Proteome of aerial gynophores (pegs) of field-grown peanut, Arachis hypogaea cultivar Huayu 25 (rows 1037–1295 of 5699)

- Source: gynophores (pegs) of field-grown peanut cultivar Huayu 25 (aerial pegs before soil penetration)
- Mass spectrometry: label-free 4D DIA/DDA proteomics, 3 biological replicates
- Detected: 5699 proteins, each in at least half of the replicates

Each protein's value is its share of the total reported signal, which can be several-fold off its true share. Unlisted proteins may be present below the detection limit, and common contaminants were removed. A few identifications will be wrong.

Rank,Gene,Accession,Description,Share (%)
1037,Ahy_B03g065635,A0A445A219,Methyltransf_21 domain-containing protein,0.015
1038,Ahy_A04g017818,A0A445DC77,HABP4_PAI-RBP1 domain-containing protein,0.015
1039,Ahy_B04g069840,A0A444ZDQ2,Lysosomal beta glucosidase(predicted),0.015
1040,Ahy_A01g001268,A0A445EMS9,synaptotagmin-5-like(predicted),0.015
1041,Ahy_B09g095411,A0A444XDS2,Carboxypeptidase,0.015
1042,Ahy_B10g104980,A0A444X6X2,Aspartate transaminase,0.015
1043,Ahy_A02g005502,A0A445E7A3,Phenylalanine ammonia-lyase,0.015
1044,Ahy_B06g079858,A0A444YGD5,Cysteine protease(predicted),0.015
1045,Ahy_A01g000598,A0A445EKM7,Dynamin GTPase,0.015
1046,Ahy_B09g095480,A0A444XE77,V-type H+-transporting ATPase subunit E(predicted),0.015
1047,Ahy_A04g020187,A0A445DHE6,Glycine cleavage system H protein,0.015
1048,Ahy_A06g029944,A0A445CUP0,Glutaredoxin domain-containing protein,0.015
1049,Ahy_A07g036278,A0A445CFS5,Glucose-1-phosphate adenylyltransferase,0.015
1050,Ahy_B02g061375,A0A445AKX5,Dirigent protein,0.015
1051,Ahy_B06g080596,A0A444YIE4,Sucrose synthase,0.015
1052,Ahy_B05g074351,A0A444YYL6,Glycoside hydrolase family 1 protein(predicted),0.015
1053,Ahy_B06g080174,A0A444YHE1,LRRNT_2 domain-containing protein,0.015
1054,Ahy_A02g009109,A0A445EFU9,Cysteine desulfurase,0.015
1055,Ahy_A02g005074,A0A445E631,Glutathione transferase,0.015
1056,Ahy_B05g078269,A0A444Z6Q5,Threonyl-tRNA synthetase,0.015
1057,Ahy_B10g104621,A0A444X5Y2,Transmembrane 9 superfamily member,0.015
1058,Ahy_A03g010788,A0A445DNI0,Glutathione peroxidase,0.015
1059,Ahy_B04g073476,A0A444ZQH8,Protein kinase domain-containing protein(predicted),0.015
1060,Ahy_A04g018980,A0A445DF26,N-acyl-L-amino-acid amidohydrolase,0.015
1061,Ahy_B02g057538,A0A445AC74,Rhodanese domain-containing protein(predicted),0.015
1062,Ahy_B03g061776,A0A444ZRY5,Aspartokinase,0.015
1063,Ahy_A10g047891,A0A445B3V0,UDP-arabinopyranose mutase,0.015
1064,Ahy_A06g030856,A0A445CXK5,Subtilisin-like protease SBT1.7(predicted),0.015
1065,Ahy_A05g022856,A0A445D1R4,Microsomal prostaglandin E synthase 2,0.015
1066,Ahy_B09g094800,A0A444XCH2,Heat shock 70 kDa protein,0.015
1067,Ahy_A06g027243,A0A445CN21,Pept_C1 domain-containing protein,0.015
1068,Ahy_A03g010115,A0A445DLN9,SSD domain-containing protein,0.015
1069,Ahy_A03g011777,A0A445DRQ7,Peptide-methionine (R)-S-oxide reductase,0.015
1070,Ahy_A09g042023,A0A445BEJ6,NtCtMGAM_N domain-containing protein(predicted),0.015
1071,Ahy_A04g017392,A0A445DAY3,Metalloenzyme domain-containing protein,0.015
1072,Ahy_A03g011472,A0A445DQT9,Mg-protoporphyrin IX chelatase,0.015
1073,Ahy_A05g024711,A0A445D6G7,Nucleoside diphosphate kinase,0.015
1074,Ahy_B08g091738,A0A444Y2P1,"RuBisCO large subunit-binding protein subunit beta, chloroplastic(predicted)",0.015
1075,Ahy_A02g005025,A0A445E5H2,RING finger protein(predicted),0.015
1076,Ahy_A01g001727,A0A445EP73,Cupin_5 domain-containing protein,0.015
1077,Ahy_A10g049498,A0A445B796,N-acetyl-glutamate semialdehyde dehydrogenase,0.015
1078,Ahy_B09g094594,A0A444XBQ6,Coatomer subunit beta,0.015
1079,Ahy_B03g064597,A0A444ZZW8,luminal-binding protein(predicted),0.015
1080,Ahy_A03g016356,A0A445E2Z6,Complex I-B22,0.014
1081,Ahy_B09g096037,A0A444XHY4,Calcium-dependent phosphotriesterase superfamily protein(predicted),0.014
1082,Ahy_B05g073887,A0A444YXB6,Protein SGT1 like B(predicted),0.014
1083,Ahy_A06g027863,A0A445CQ19,Heat shock cognate 70 kDa protein isoform B(predicted),0.014
1084,Ahy_B02g057758,A0A445ACV5,Glycosyltransferase,0.014
1085,Ahy_A10g048682,A0A445B5M7,4-alpha-glucanotransferase,0.014
1086,Ahy_A10g047195,A0A445B1V1,Valyl-tRNA synthetase,0.014
1087,Ahy_A04g020325,A0A444ZHK3,Transcription factor Pur-alpha 1 (Fragment)(predicted),0.014
1088,Ahy_A07g031608,A0A445C4I0,Ubiquitinyl hydrolase 1,0.014
1089,Ahy_A03g011140,A0A445DPR4,MHD domain-containing protein,0.014
1090,Ahy_Scaffold6g108257,A0A444WQ05,Putative acyl-CoA dehydrogenase IBR3(predicted),0.014
1091,Ahy_B04g073353,A0A444ZQC8,Thioredoxin domain-containing protein,0.014
1092,Ahy_B06g084328,A0A444YRM3,Ricin B-type lectin domain-containing protein(predicted),0.014
1093,Ahy_B04g069830,A0A444ZDP0,Peroxidase,0.014
1094,Ahy_A09g044942,A0A445BL46,Plant/F25P12-18 protein(predicted),0.014
1095,Ahy_A09g046049,A0A445BNR8,Glycylpeptide N-tetradecanoyltransferase,0.014
1096,Ahy_B09g099819,A0A444XUZ9,Serine/threonine-protein phosphatase 2A 65 kDa regulatory subunit A beta isoform,0.014
1097,Ahy_A02g007121,A0A445EBI8,Serine carboxypeptidase-like 19 isoform A(predicted),0.014
1098,Ahy_B04g068887,A0A444ZAX8,Eukaryotic translation initiation factor 3 subunit K,0.014
1099,Ahy_B02g060261,A0A445AI29,FAD-binding PCMH-type domain-containing protein,0.014
1100,Ahy_B06g081174,A0A444YKF2,Cupin_2 domain-containing protein,0.014
1101,Ahy_A08g039822,A0A445BXG0,"ADP,ATP carrier protein 3, mitochondrial(predicted)",0.014
1102,Ahy_B10g100468,A0A444WWT9,Pyruvate dehydrogenase E1 component subunit beta,0.014
1103,Ahy_B08g089706,A0A444XYM4,PKS_ER domain-containing protein,0.014
1104,Ahy_A05g021782,A0A445CYB3,GFO_IDH_MocA domain-containing protein,0.014
1105,Ahy_B06g085847,A0A444YVR7,Oxidored_q6 domain-containing protein,0.014
1106,Ahy_B01g056446,A0A445AYU9,metacaspase-4-like(predicted),0.014
1107,Ahy_B05g074294,A0A444YYF7,Alpha-galactosidase,0.014
1108,Ahy_B06g084536,A0A444YS73,40S ribosomal protein SA(predicted),0.014
1109,Ahy_B10g106331,A0A444XAI2,"UPF0160 protein MYG1, mitochondrial (Fragment)(predicted)",0.014
1110,Ahy_A07g036178,A0A445CFG7,Ribosomal_L28e domain-containing protein,0.014
1111,Ahy_B06g085741,A0A444YVF5,Oxidored_FMN domain-containing protein,0.014
1112,Ahy_A07g031416,A0A445C3S2,4-hydroxyphenylpyruvate dioxygenase,0.014
1113,Ahy_A09g043747,A0A445BIZ9,BOWMAN_BIRK domain-containing protein,0.014
1114,Ahy_B06g080449,A0A444YHY9,NPL4-like protein 1 (Fragment)(predicted),0.014
1115,Ahy_A06g027762,A0A445CPP9,Tim44 domain-containing protein,0.014
1116,Ahy_B04g070458,A0A444ZH00,ATP-dependent RNA helicase(predicted),0.014
1117,Ahy_A05g022245,A0A445D038,Aspergillus nuclease S(1),0.014
1118,RRF,T2BAV2,"Ribosome-recycling factor, chloroplastic",0.014
1119,Ahy_B08g094432,A0A444Y907,Malic enzyme(predicted),0.014
1120,Ahy_A05g024709,A0A445D6F8,AMP-binding domain-containing protein,0.014
1121,Ahy_B03g062929,A0A444ZW57,Sucrose synthase,0.014
1122,Ahy_A03g010245,A0A445DLN8,(S)-2-hydroxy-acid oxidase,0.014
1123,Ahy_B03g066273,A0A445A3L6,Putative glutathione S-transferase(predicted),0.014
1124,Ahy_A02g007257,A0A445EC49,Epimerase domain-containing protein,0.014
1125,Ahy_B09g097873,A0A444XQ56,Putative 60S ribosomal protein,0.014
1126,Ahy_B04g071885,A0A444ZLU5,Protein-lysine N-methyltransferase Ahy_B04g071885,0.014
1127,Ahy_A04g020443,A0A445DHQ6,Glucose-6-phosphate 1-epimerase,0.014
1128,Ahy_A03g016193,A0A445E2J5,Beta-adaptin-like protein,0.014
1129,Ahy_A03g010607,A0A445DMV8,"Small GTPase superfamily, Ran GTPase, P-loop containing nucleoside triphosphate hydrolase(predicted)",0.014
1130,Ahy_B03g061716,A0A444ZRP9,Mitogen-activated protein kinase,0.014
1131,Ahy_B04g071450,A0A444ZKS5,Non-specific lipid-transfer protein,0.014
1132,Ahy_B04g069601,A0A444ZD43,Cystatin domain-containing protein(predicted),0.014
1133,Ahy_B04g069768,A0A444ZDI4,60S ribosomal protein L9(predicted),0.014
1134,Ahy_A09g041801,A0A445BDU9,Splicing factor 3B subunit,0.013
1135,Ahy_A02g009950,A0A445EIN4,DEAD-box ATP-dependent RNA helicase 56 isoform A(predicted),0.013
1136,Ahy_A03g015418,A0A445E0E4,Rieske domain-containing protein,0.013
1137,Ahy_A08g038181,A0A445BSZ8,UDP-sugar pyrophosphorylase 1(predicted),0.013
1138,Ahy_B05g073955,A0A444YXW1,60S ribosomal protein L36,0.013
1139,Ahy_B02g061349,A0A445AKS9,PROTEASOME_ALPHA_1 domain-containing protein,0.013
1140,Ahy_B03g061847,A0A444ZS56,Acylsugar acyltransferase 3(predicted),0.013
1141,Ahy_A01g004188,A0A445EVH0,"Protein TIC 40, chloroplastic(predicted)",0.013
1142,Ahy_A10g047831,A0A445B3M8,F3'H(predicted),0.013
1143,Ahy_B02g057725,A0A445AD56,Epimerase domain-containing protein,0.013
1144,Ahy_A02g005399,A0A445E6M8,3-phosphoshikimate 1-carboxyvinyltransferase,0.013
1145,Ahy_A02g009807,A0A445EI74,Ribonuclease T2(predicted),0.013
1146,Ahy_B09g099473,A0A444XTV0,2-isopropylmalate synthase,0.013
1147,Ahy_B10g102994,A0A444X331,Proton_antipo_M domain-containing protein,0.013
1148,Ahy_B03g067152,A0A445A5X1,Endoplasmic reticulum transmembrane protein,0.013
1149,Ahy_B07g088155,A0A444YDW0,Indole-3-glycerol-phosphate synthase,0.013
1150,Ahy_B01g051373,A0A445ALT1,Glucose-6-phosphate 1-dehydrogenase,0.013
1151,Ahy_A07g034886,A0A445CD04,EH domain-containing protein 2 isoform D(predicted),0.013
1152,Ahy_B08g094306,A0A444Y8R8,PfkB domain-containing protein,0.013
1153,Ahy_A06g027654,A0A445CPC8,Rhodanese domain-containing protein(predicted),0.013
1154,Ahy_B01g051495,A0A445ALZ9,Tryptophan synthase,0.013
1155,Ahy_A09g042502,A0A445BG39,NAD(P)-binding Rossmann-fold superfamily protein(predicted),0.013
1156,Ahy_B03g068344,A0A445A9D6,Late embryogenesis abundant protein Lea14-A isoform B(predicted),0.013
1157,Ahy_B02g060913,A0A445AJK8,Small nuclear ribonucleoprotein Sm D3,0.013
1158,Ahy_A03g011025,A0A445DPC3,Purple acid phosphatase,0.013
1159,Ahy_Scaffold1g107098,A0A444WUN4,Acyl-coenzyme A oxidase,0.013
1160,Ahy_B07g088284,A0A444YE22,Small ubiquitin-related modifier,0.013
1161,Ahy_B06g086022,A0A444YWH7,SCP2 domain-containing protein,0.013
1162,Ahy_A06g030616,A0A445CWU1,Small nuclear ribonucleoprotein G,0.013
1163,Ahy_B09g095915,A0A444XH27,Flavonoid 3'-monooxygenase,0.013
1164,Ahy_B01g055784,A0A445AX25,Procollagen-proline 4-dioxygenase,0.013
1165,Ahy_A08g041327,A0A445C2C4,"Chlorophyll a-b binding protein, chloroplastic",0.013
1166,Ahy_A05g021850,A0A444YX51,"D-fructose-1,6-bisphosphate 1-phosphohydrolase",0.013
1167,Ahy_B06g086139,A0A444YWV1,Epimerase domain-containing protein,0.013
1168,Ahy_A09g045260,A0A445BLZ1,ATP-dependent Clp protease proteolytic subunit,0.013
1169,accA1,E6Y6R8,Acetyl-CoA carboxytransferase,0.013
1170,Ahy_A09g042730,A0A444XRP0,Protein BTR1(predicted),0.013
1171,Ahy_B10g104940,A0A444X6V8,Putative prefoldin subunit 6(predicted),0.013
1172,Ahy_A08g037780,A0A445BRW9,MFS domain-containing protein,0.013
1173,Ahy_A06g026167,A0A445CJK2,L-ascorbate oxidase-like protein(predicted),0.013
1174,Ahy_A07g034901,A0A445CD23,Succ_DH_flav_C domain-containing protein (Fragment)(predicted),0.013
1175,Ahy_A08g040601,A0A445BZQ3,Momilactone A synthase-like protein(predicted),0.013
1176,CHI-II,A0A0B5HBM1,Chalcone-flavonone isomerase family protein,0.013
1177,Ahy_B10g106029,A0A444X9K6,Methyltransferase,0.013
1178,Ahy_B07g088500,A0A444YEN3,probable polygalacturonase(predicted),0.013
1179,Ahy_B03g062378,A0A444ZTW3,Protein kinase domain-containing protein,0.013
1180,Ahy_A03g012983,A0A445DUK9,CPSF_A domain-containing protein(predicted),0.013
1181,Ahy_B03g062349,A0A444ZU18,Glutelin type-A 2 isoform A(predicted),0.013
1182,Ahy_A02g009788,A0A445EID0,Glyoxylate/succinic semialdehyde reductase 1(predicted),0.013
1183,Ahy_A03g016709,A0A445E443,Usp domain-containing protein,0.013
1184,Ahy_A01g004673,A0A445EWT8,t-SNARE coiled-coil homology domain-containing protein,0.013
1185,Ahy_A03g011981,A0A445DS79,"Putative ATP synthase 24 kDa subunit, mitochondrial(predicted)",0.013
1186,Ahy_B02g060287,A0A445AI51,Putative glycosyltransferase STELLO1 (Fragment)(predicted),0.013
1187,Ahy_A02g005620,A0A445E7Q5,"Cell division protein FtsZ-like 2-1, chloroplastic (Fragment)(predicted)",0.013
1188,Ahy_B03g062305,A0A444ZTV6,60S acidic ribosomal protein P3(predicted),0.013
1189,Ahy_A02g007846,A0A445EDI6,Carboxypeptidase,0.012
1190,Ahy_B08g093731,A0A444Y6R0,Peroxidase,0.012
1191,Ahy_A05g022752,A0A445D1F4,Glutamine synthetase,0.012
1192,Ahy_A08g039922,A0A445BXQ0,Phosphoenolpyruvate carboxylase,0.012
1193,Ahy_B06g080266,A0A444YHP5,HP domain-containing protein,0.012
1194,Ahy_B03g063411,A0A444ZXK9,PLAT domain-containing protein,0.012
1195,Ahy_A09g043092,A0A445BHJ1,Phospholipase A1,0.012
1196,Ahy_A09g045988,A0A444XED0,Protein mago nashi isogeny,0.012
1197,Ahy_A03g016950,A0A445E4T5,Lactoylglutathione lyase,0.012
1198,Ahy_B09g098673,A0A444XRV9,Acetyltransferase component of pyruvate dehydrogenase complex,0.012
1199,MLO,A0A444Y7V0,MLO-like protein,0.012
1200,Ahy_A07g035558,A0A445CE24,RRM domain-containing protein,0.012
1201,Ahy_A03g010828,A0A445DNN3,Nxt3(predicted),0.012
1202,Ahy_B05g074599,A0A444YZB8,ectonucleotide pyrophosphatase/phosphodiesterase family member 3(predicted),0.012
1203,Ahy_A07g037256,A0A445CI90,GrpE protein homolog,0.012
1204,Ahy_A01g004194,A0A445EV37,Cystathionine beta-synthase (CBS) family protein(predicted),0.012
1205,Ahy_A03g016713,A0A445E437,Tr-type G domain-containing protein,0.012
1206,Ahy_A07g033568,A0A445C9V3,Acetyl-CoA carboxylase,0.012
1207,Ahy_B03g061792,A0A444ZRY2,Protein transport protein SEC23,0.012
1208,Ahy_B09g100069,A0A444XVL2,Putative dolichyl-diphosphooligosaccharide--protein glycosyltransferase subunit 3B,0.012
1209,Ahy_B03g062440,A0A444ZU48,mitochondrial import receptor subunit TOM40-1-like(predicted),0.012
1210,Ahy_B08g092864,A0A444Y4T5,Usp domain-containing protein,0.012
1211,Ahy_A05g024677,A0A445D743,Calcium-dependent protein kinase 1(predicted),0.012
1212,Ahy_Scaffold1g107240,A0A444WV29,Thioredoxin reductase,0.012
1213,Ahy_A03g010457,A0A445DMP4,Double-stranded DNA-binding protein(predicted),0.012
1214,Ahy_A02g005503,A0A445E6U6,Isocitrate dehydrogenase,0.012
1215,Ahy_A08g040423,A0A445BZH7,Bet_v_1 domain-containing protein,0.012
1216,Ahy_A10g048549,A0A445B5C5,"Photosystem I reaction center subunit N, chloroplastic(predicted)",0.012
1217,Ahy_B03g062092,A0A444ZT40,NADH dehydrogenase [ubiquinone] 1 alpha subcomplex subunit 13(predicted),0.012
1218,Ahy_A01g001087,A0A445EMB8,Pleiotropic drug resistance protein 3 isoform D(predicted),0.012
1219,CYN,A0A445C853,Cyanate hydratase,0.012
1220,Ahy_A05g023873,A0A445D4P6,DUF89 domain-containing protein,0.012
1221,Ahy_B04g069117,A0A444ZBR6,Collagen(predicted),0.012
1222,Ahy_A10g048048,A0A445B455,Laminin subunit beta-1(predicted),0.012
1223,Ahy_B03g061944,A0A444ZSH3,Purple acid phosphatase,0.012
1224,Ahy_A10g047717,A0A445B386,Transmembrane protein(predicted),0.012
1225,Ahy_A01g004331,A0A445EVS5,Epimerase domain-containing protein,0.012
1226,Ahy_A03g012161,A0A445DSR7,GTP-binding protein yptV3(predicted),0.012
1227,Ahy_A04g017819,A0A445DC65,Ras-related protein RABD2A (Fragment)(predicted),0.012
1228,Ahy_B03g067539,A0A445A722,SHSP domain-containing protein,0.012
1229,Ahy_A04g017663,A0A445DBR2,60S ribosomal protein L34(predicted),0.012
1230,Ahy_B06g085187,A0A444YTT6,Peroxidase,0.012
1231,Ahy_B02g057392,A0A445ABS0,Ste24 endopeptidase,0.012
1232,Ahy_B05g079769,A0A444ZAW8,M20_dimer domain-containing protein,0.012
1233,Ahy_A06g029270,A0A445CT02,"Short-chain type dehydrogenase, putative(predicted)",0.012
1234,Ahy_B08g089998,A0A444XZD6,Taxadien-5-alpha-ol O-acetyltransferase(predicted),0.012
1235,Ahy_A06g028368,A0A445CR15,"triosephosphate isomerase, chloroplastic(predicted)",0.012
1236,Ahy_B06g085489,A0A444YUT7,(1->3)-beta-glucan endohydrolase,0.012
1237,Ahy_A08g040718,A0A445C039,Methylthioribose-1-phosphate isomerase,0.012
1238,Ahy_A05g025556,A0A445D900,ADH_zinc_N domain-containing protein(predicted),0.012
1239,Ahy_B06g080590,A0A444YIK7,Pectinesterase,0.012
1240,Ahy_A02g008021,A0A445EDT6,Lambda class glutathione S-transferase(predicted),0.012
1241,Ahy_A04g017877,A0A445DCB5,3-deoxy-8-phosphooctulonate synthase,0.012
1242,Ahy_A04g021162,A0A445DJV5,PAP_fibrillin domain-containing protein,0.012
1243,Ahy_A02g009618,A0A445EHM0,"Chlorophyll a-b binding protein, chloroplastic",0.012
1244,Ahy_A06g027524,A0A445CP21,EF-hand domain-containing protein,0.012
1245,Ahy_A06g026353,A0A445CK87,HR-like lesion-inducer(predicted),0.012
1246,Ahy_B04g070117,A0A444ZEX0,Carboxypeptidase,0.012
1247,Ahy_B06g086102,A0A444YWP8,"Outer envelope pore protein 24, chloroplastic (Fragment)(predicted)",0.012
1248,Ahy_B09g099955,A0A444XWD3,Putative cyclase family protein(predicted),0.012
1249,Ahy_A06g026881,A0A445CM34,Pyrroline-5-carboxylate reductase,0.012
1250,Ahy_B06g083147,A0A444YPB5,RAB6-interacting golgin,0.012
1251,Ahy_A09g041791,A0A445BDU0,Chalcone-flavonone isomerase family protein,0.012
1252,Ahy_A07g032032,A0A444YCY5,NTP_transferase domain-containing protein,0.012
1253,Ahy_A08g038945,A0A445BV53,Myosin-like protein(predicted),0.012
1254,Ahy_B03g066626,A0A445A4K0,Aspartate aminotransferase,0.012
1255,Ahy_A04g019115,A0A445DFD6,AMP deaminase,0.012
1256,Ahy_A02g009842,A0A445EI82,Reticulon-like protein,0.012
1257,Ahy_A05g022374,A0A445D0L3,NTP_transferase domain-containing protein,0.012
1258,Ahy_A04g021623,A0A445DL13,Nudix hydrolase domain-containing protein,0.012
1259,Ahy_B07g088053,A0A444YDN1,Ferritin,0.012
1260,Ahy_B07g087064,A0A444YB57,Epimerase domain-containing protein,0.011
1261,Ahy_B03g062664,A0A444ZUW5,Glutathione S-transferase U17 (Fragment)(predicted),0.011
1262,Ahy_A07g031762,A0A445C515,Bet_v_1 domain-containing protein,0.011
1263,Ahy_A09g046127,A0A445BNV9,Calcium-binding protein CML(predicted),0.011
1264,Ahy_B07g087867,A0A444YD49,Putative signal peptidase complex subunit 2(predicted),0.011
1265,Ahy_A08g040750,A0A445C072,MPN domain-containing protein,0.011
1266,Ahy_A06g027731,A0A445CPM4,60s Acidic ribosomal protein(predicted),0.011
1267,Ahy_A07g037295,A0A445CIB5,Histidinol-phosphatase,0.011
1268,Ahy_B06g081131,A0A444YK89,trafficking protein particle complex subunit 6B(predicted),0.011
1269,Ahy_A08g038018,A0A445BSI7,PNP_UDP_1 domain-containing protein,0.011
1270,Ahy_A03g010481,A0A445DME8,LRRNT_2 domain-containing protein,0.011
1271,Ahy_A06g030536,A0A445CWK8,Aldedh domain-containing protein,0.011
1272,Ahy_A04g017178,A0A445DA77,Acetyltransferase(predicted),0.011
1273,Ahy_B06g085136,A0A444YTM1,Abhydrolase_3 domain-containing protein,0.011
1274,Ahy_A03g011899,A0A445DS18,"Mannan endo-1,4-beta-mannosidase",0.011
1275,Ahy_B08g090264,A0A444XZW0,Bet_v_1 domain-containing protein,0.011
1276,Ahy_A10g048712,A0A445B5N9,Peroxidase,0.011
1277,Ahy_B10g104153,A0A444X4U2,Alpha-galactosidase,0.011
1278,Ahy_A08g039845,A0A445BY28,Aminotran_1_2 domain-containing protein,0.011
1279,Ahy_A03g010149,A0A445DLB3,maf-like protein DDB_G0281937 isoform X2(predicted),0.011
1280,Ahy_B02g057245,A0A445ABP2,Carboxy-terminal region remorin(predicted),0.011
1281,Ahy_A07g037014,A0A445CHM7,Lactamase_B domain-containing protein,0.011
1282,Ahy_A04g019837,A0A445DGQ0,Peptidylprolyl isomerase,0.011
1283,Ahy_A01g003960,A0A445EUB7,Alpha-mannosidase,0.011
1284,Ahy_B09g097957,A0A444XQB3,Protein SIEVE ELEMENT OCCLUSION B,0.011
1285,Ahy_B06g079907,A0A444YGN1,Lipase_3 domain-containing protein,0.011
1286,Ahy_B04g072623,A0A444ZNE3,Delta-1-pyrroline-5-carboxylate synthase,0.011
1287,Ahy_A02g005594,A0A445E7C4,Metallophos domain-containing protein,0.011
1288,Ahy_B09g095085,A0A444XCX9,IAA-amino acid hydrolase ILR1-like 4 isoform C(predicted),0.011
1289,Ahy_A08g037742,A0A445BRN5,"1,4-alpha-glucan branching enzyme",0.011
1290,Ahy_B06g084385,A0A444YRR3,Gp_dh_N domain-containing protein,0.011
1291,Ahy_A05g024876,A0A445D6X5,TOM1-like protein 2-like(predicted),0.011
1292,Ahy_A07g033747,A0A445CA05,Delta-aminolevulinic acid dehydratase,0.011
1293,Ahy_A08g039361,A0A445BWK1,ABC transporter F family member 1 isoform A(predicted),0.011
1294,Ahy_Scaffold1g107160,A0A444WUM2,Fe2OG dioxygenase domain-containing protein,0.011
1295,Ahy_B04g069984,A0A444ZE76,NAD(P)-bd_dom domain-containing protein,0.011